**PA4061 (Probable thioredoxin), Pseudomonas aeruginosa [Q9HWW7]**

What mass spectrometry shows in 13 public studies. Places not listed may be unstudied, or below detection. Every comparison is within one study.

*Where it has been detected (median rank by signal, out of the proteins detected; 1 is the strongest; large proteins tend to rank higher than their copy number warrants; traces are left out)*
cultured cells (Pseudomonas aeruginosa with Pseudomonas phage phiKZ) [#330 of 3300 (1 study)]
cultured cells [#690 of 2800 (10 studies, middle half 380 to 870)]
intracellular in epithelial cells (Pseudomonas aeruginosa with Homo sapiens) [#1500 of 4200 (1 study)]

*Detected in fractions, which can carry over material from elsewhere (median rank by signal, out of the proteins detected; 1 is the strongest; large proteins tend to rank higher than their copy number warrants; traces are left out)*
cultured cells, extracellular vesicles [#280 of 1800 (1 study)]
cultured cells, soluble fraction [#460 of 2200 (1 study)]

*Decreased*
carbenicillin (4 h) vs untreated 4 h control, in Pseudomonas aeruginosa clinical isolate LESB58 grown in cation-adjusted Mueller-Hinton broth: 1.5-fold (n=4)
oxaborole-resistant mutant 5 vs wild type, in Pseudomonas aeruginosa cultured in LB medium to early stationary phase: 2-fold (n=4)
oxaborole-resistant mutant 7 vs wild type, in Pseudomonas aeruginosa cultured in LB medium to early stationary phase: 2.3-fold (n=4)
oxaborole-resistant mutant 10 vs wild type, in Pseudomonas aeruginosa cultured in LB medium to early stationary phase: 1.8-fold (n=4)
oxaborole-resistant mutant 11 vs wild type, in Pseudomonas aeruginosa cultured in LB medium to early stationary phase: 2.5-fold (n=4)

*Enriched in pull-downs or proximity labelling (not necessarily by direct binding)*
heme probe IW02 vs DMSO, in probe-labelled, biotin-enriched proteins from Pseudomonas aeruginosa PAO1 cells: 2.9-fold (n=4)